== Rattus norvegicus Cyba (Cytochrome b-245 light chain) ==

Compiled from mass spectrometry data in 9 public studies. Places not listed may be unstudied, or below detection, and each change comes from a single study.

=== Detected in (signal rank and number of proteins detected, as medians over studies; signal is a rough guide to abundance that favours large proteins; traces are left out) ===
  NR8383 cells	no. 650 of 6000 (1 study)
  blood	no. 720 of 1400 (1 study)
  biotube graft	no. 900 of 1600 (1 study)
  kidney tubules	no. 2300 of 5900 (1 study)
  glomerulus	no. 2400 of 6200 (1 study)
  bone marrow mesenchymal stromal cells	no. 4000 of 7300 (1 study)
  heart	no. 4000 of 6500 (2 studies, 3300 to 4600)
  neurointermediate lobe of pituitary	no. 4600 of 6800 (1 study)

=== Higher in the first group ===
  T10 spinal cord tissue of adult female rats | spinal cord injury vs sham-operated control | 9.6x (n=3)